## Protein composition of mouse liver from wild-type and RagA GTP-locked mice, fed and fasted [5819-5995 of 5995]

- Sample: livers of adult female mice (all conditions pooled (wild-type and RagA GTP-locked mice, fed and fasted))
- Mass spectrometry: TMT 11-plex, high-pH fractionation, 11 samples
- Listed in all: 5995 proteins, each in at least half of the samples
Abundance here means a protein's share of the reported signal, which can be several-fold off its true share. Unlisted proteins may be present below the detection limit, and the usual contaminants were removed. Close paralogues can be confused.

Symbol	Description	Amount (ppm)
Wwc2	Protein WWC2	4.7
Ints14	Integrator complex subunit 14	4.7
Glt1d1	Glycosyltransferase 1 domain-containing protein 1	4.6
Mcm5	DNA replication licensing factor MCM5	4.6
Mknk1	MAP kinase-interacting serine/threonine-protein kinase 1	4.6
Limd1	LIM domain-containing protein 1	4.6
Cox20	Cytochrome c oxidase assembly protein COX20, mitochondrial	4.6
Smad3	Mothers against decapentaplegic homolog 3	4.5
Tanc1	Protein TANC1	4.5
Lmbrd1	Lysosomal cobalamin transport escort protein LMBD1	4.5
Smad5/Smad1	Mothers against decapentaplegic homolog 5	4.5
Parp9	Protein mono-ADP-ribosyltransferase PARP9	4.5
Vamp2	Vesicle-associated membrane protein 2	4.5
Lpxn	Leupaxin	4.5
Smg8	Nonsense-mediated mRNA decay factor SMG8	4.5
Cep43	Centrosomal protein 43	4.5
Plcg2	1-phosphatidylinositol 4,5-bisphosphate phosphodiesterase gamma-2	4.4
Myo1c	Unconventional myosin-Ic	4.4
Usf2	Upstream stimulatory factor 2	4.4
Gkap1	G kinase-anchoring protein 1	4.4
Smg9	Nonsense-mediated mRNA decay factor SMG9	4.4
Btk	Tyrosine-protein kinase BTK	4.4
Tubgcp4	Gamma-tubulin complex component 4	4.4
Tsku	Tsukushi	4.3
Iqsec2	IQ motif and SEC7 domain-containing protein 2	4.3
Dnajb6	DnaJ homolog subfamily B member 6	4.3
Fgd5	FYVE, RhoGEF and PH domain-containing protein 5	4.2
Smtn	Smoothelin	4.2
Ext2	Exostosin-2	4.2
Rprd1a	Regulation of nuclear pre-mRNA domain-containing protein 1A	4.2
Cyth1	Cytohesin-1	4.2
Cry2	Cryptochrome-2	4.2
Prkd2	Serine/threonine-protein kinase D2	4.2
Pitpnm2	Membrane-associated phosphatidylinositol transfer protein 2	4.2
Sun1	SUN domain-containing protein 1	4.1
Gsta1	Glutathione S-transferase A1	4.1
Abhd17a	Alpha/beta hydrolase domain-containing protein 17A	4.1
Patj	InaD-like protein	4.1
Nxt2	NTF2-related export protein 2	4.1
Slc44a1	Choline transporter-like protein 1	4.1
Ep400	E1A-binding protein p400	4.1
C9orf72	Guanine nucleotide exchange factor C9orf72 homolog	4
Smarcad1	SWI/SNF-related matrix-associated actin-dependent regulator of chromatin subfamily A containing DEAD/H box 1	4
Stk25	Serine/threonine-protein kinase 25	4
Gramd4	GRAM domain-containing protein 4	4
Bod1	Biorientation of chromosomes in cell division protein 1	4
Zmiz2	Zinc finger MIZ domain-containing protein 2	4
Bicd2	Protein bicaudal D homolog 2	3.9
Eci3	Enoyl-CoA delta isomerase 3, peroxisomal	3.9
Arhgap23	Rho GTPase-activating protein 23	3.9
Mzt2	Mitotic-spindle organizing protein 2	3.9
Pgam5	Serine/threonine-protein phosphatase PGAM5, mitochondrial	3.9
Lpcat1	Lysophosphatidylcholine acyltransferase 1	3.9
Lyn	Tyrosine-protein kinase Lyn	3.9
Prpf38a	Pre-mRNA-splicing factor 38A	3.9
Nt5c3b	7-methylguanosine phosphate-specific 5'-nucleotidase	3.9
Anapc4	Anaphase-promoting complex subunit 4	3.8
Rrp1b	Ribosomal RNA processing protein 1 homolog B	3.8
Immt	MICOS complex subunit Mic60	3.8
Slc47a1	Multidrug and toxin extrusion protein 1	3.8
Hs2st1	Heparan sulfate 2-O-sulfotransferase 1	3.8
Ndel1	Nuclear distribution protein nudE-like 1	3.8
Gpc6	Glypican-6	3.7
Rps27	Small ribosomal subunit protein eS27	3.7
Tmod1	Tropomodulin-1	3.7
Rabepk	Rab9 effector protein with kelch motifs	3.5
Fv4	MLV-related proviral Env polyprotein	3.5
Ppp1r14b	Protein phosphatase 1 regulatory subunit 14B	3.5
Nr2f2/Nr2f1	COUP transcription factor 2	3.5
Ifitm2	Interferon-induced transmembrane protein 2	3.5
Elovl1	Very long chain fatty acid elongase 1	3.5
P01648	Ig kappa chain V-V region HP 91A3	3.5
Chmp1b2	Charged multivesicular body protein 1B2	3.5
Maz	Myc-associated zinc finger protein	3.5
Nde1	Nuclear distribution protein nudE homolog 1	3.4
Nr1h4	Bile acid receptor	3.4
Wdsub1	WD repeat, SAM and U-box domain-containing protein 1	3.4
Nbeal2	Neurobeachin-like protein 2	3.4
Ccnt2	Cyclin-T2	3.4
Irf2bp1	Interferon regulatory factor 2-binding protein 1	3.3
Sfr1	Swi5-dependent recombination DNA repair protein 1 homolog	3.3
Septin9	Septin-9	3.3
Mcrip1	Mapk-regulated corepressor-interacting protein 1	3.3
Hyal1	Hyaluronidase-1	3.3
Mcm7	DNA replication licensing factor MCM7	3.3
Apobr	Apolipoprotein B receptor	3.2
Sh3bp1	SH3 domain-binding protein 1	3.2
Focad	Focadhesin	3.2
Znf318	Zinc finger protein 318	3.2
Cep170	Centrosomal protein of 170 kDa	3.1
Kct2	Keratinocyte-associated transmembrane protein 2	3.1
P01728	Immunoglobulin lambda variable 2	3.1
Cd99	CD99 antigen	3
Cpd	Carboxypeptidase D	3
Zfyve27	Protrudin	3
Slc22a23	Solute carrier family 22 member 23	3
Necab1	N-terminal EF-hand calcium-binding protein 1	3
Jchain	Immunoglobulin J chain	2.9
Ercc5	DNA excision repair protein ERCC-5	2.9
Taok2	Serine/threonine-protein kinase TAO2	2.9
Ston2	Stonin-2	2.9
Tnfaip2	Tumor necrosis factor alpha-induced protein 2	2.9
Sgce	Epsilon-sarcoglycan	2.9
Arf1/Arf3	ADP-ribosylation factor 1	2.9
Tmem65	Transmembrane protein 65	2.9
Rnf149	E3 ubiquitin-protein ligase RNF149	2.9
Cxxc1	CXXC-type zinc finger protein 1	2.9
Alyref2	Aly/REF export factor 2	2.9
Kctd8/Kctd16	BTB/POZ domain-containing protein KCTD8	2.8
Notch1	Neurogenic locus notch homolog protein 1	2.8
Arhgap25	Rho GTPase-activating protein 25	2.8
Ephb4/Ephb1/Ephb3	Ephrin type-B receptor 4	2.8
Mcts2	Malignant T-cell-amplified sequence 2	2.8
E2f4	Transcription factor E2F4	2.7
Slc39a14	Metal cation symporter ZIP14	2.7
Fndc3b	Fibronectin type III domain-containing protein 3B	2.7
Mfge8	Lactadherin	2.6
Baz2a	Bromodomain adjacent to zinc finger domain protein 2A	2.6
Frs2	Fibroblast growth factor receptor substrate 2	2.6
Nudt16l1	Tudor-interacting repair regulator protein	2.6
Palld	Palladin	2.5
Tpst1	Protein-tyrosine sulfotransferase 1	2.5
Anp32e	Acidic leucine-rich nuclear phosphoprotein 32 family member E	2.4
Prkx	cAMP-dependent protein kinase catalytic subunit PRKX	2.4
Dapk3	Death-associated protein kinase 3	2.4
P01723	Ig lambda-1 chain V region	2.3
Nr1i3	Nuclear receptor subfamily 1 group I member 3	2.3
Psen2	Presenilin-2	2.2
Epb41	Protein 4.1	2.2
Gnb4	Guanine nucleotide-binding protein subunit beta-4	2.1
Foxo3	Forkhead box protein O3	2.1
Daglb	Diacylglycerol lipase-beta	2.1
Lysmd1	LysM and putative peptidoglycan-binding domain-containing protein 1	2.1
Sncb/Sncg	Beta-synuclein	2
Pdcd6	Programmed cell death protein 6	2
Pls1	Plastin-1	2
Ctnnd1	Catenin delta-1	1.9
Serpina1e	Alpha-1-antitrypsin 1-5	1.9
Gm11437	Uncharacterized protein C17orf78 homolog	1.9
Ddx28	Probable ATP-dependent RNA helicase DDX28	1.9
Cic	Protein capicua homolog	1.9
Rbm4b	RNA-binding protein 4B	1.8
Pcbp3	Poly(rC)-binding protein 3	1.8
Ep300	Histone acetyltransferase p300	1.8
Erg	Transcriptional regulator ERG	1.7
Prr16	Protein Largen	1.7
Dhx32	Putative pre-mRNA-splicing factor ATP-dependent RNA helicase DHX32	1.7
Lamp2	Lysosome-associated membrane glycoprotein 2	1.7
Ube2d3/Ube2d2b	Ubiquitin-conjugating enzyme E2 D3	1.6
Tlr2	Toll-like receptor 2	1.6
Eif1a	Eukaryotic translation initiation factor 1A	1.5
Myo1g	Unconventional myosin-Ig	1.5
Clcn5	H(+)/Cl(-) exchange transporter 5	1.4
Clic5	Chloride intracellular channel protein 5	1.4
Crtc3	CREB-regulated transcription coactivator 3	1.3
Fmnl3	Formin-like protein 3	1.3
Bcl11b	B-cell lymphoma/leukemia 11B	1.3
Atp2b2	Plasma membrane calcium-transporting ATPase 2	1.3
Dvl2	Segment polarity protein dishevelled homolog DVL-2	1.2
Hspb6	Heat shock protein beta-6	1.2
Virma	Protein virilizer homolog	0.98
Ppp1r3g	Protein phosphatase 1 regulatory subunit 3G	0.97
Phf8	Histone lysine demethylase PHF8	0.96
Rfc1	Replication factor C subunit 1	0.93
Pole4	DNA polymerase epsilon subunit 4	0.87
Fgr	Tyrosine-protein kinase Fgr	0.87
Ptprb	Receptor-type tyrosine-protein phosphatase beta	0.87
Edrf1	Erythroid differentiation-related factor 1	0.86
Wwp2	NEDD4-like E3 ubiquitin-protein ligase WWP2	0.85
Lzts3	Leucine zipper putative tumor suppressor 3	0.83
Rbm4	RNA-binding protein 4	0.77
Ormdl3	ORM1-like protein 3	0.7
Fam20c	Extracellular serine/threonine protein kinase FAM20C	0.65
Gabpb2	GA-binding protein subunit beta-2	0.54
Ppp1r13b	Apoptosis-stimulating of p53 protein 1	0.52
Mob1a	MOB kinase activator 1A	0.24
Cdan1	Codanin-1	0.23